Saccharomyces cerevisiae PEX6 – Peroxisomal ATPase PEX6 [P33760]

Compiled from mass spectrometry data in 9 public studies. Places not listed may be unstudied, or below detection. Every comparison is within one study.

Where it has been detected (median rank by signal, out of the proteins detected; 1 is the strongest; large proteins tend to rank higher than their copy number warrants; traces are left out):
cultured cells [rank 2700 of 4400 (7 studies, 2200 to 3000)]

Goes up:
tunicamycin (4 h) vs untreated, in wild-type Saccharomyces cerevisiae cells grown in SCD medium: 3.2x (n=4)
tunicamycin (4 h) vs untreated, in rpn4 deletion cells, in wild-type Saccharomyces cerevisiae cells grown in SCD medium: 2.8x (n=4)
ups1Δ vs wild type, in Saccharomyces cerevisiae cells grown in synthetic complete glucose medium: 1.8x (n=4)
oleate vs glucose as carbon source, in whole cells of Saccharomyces cerevisiae strain BY4741: 2.5x (n=4)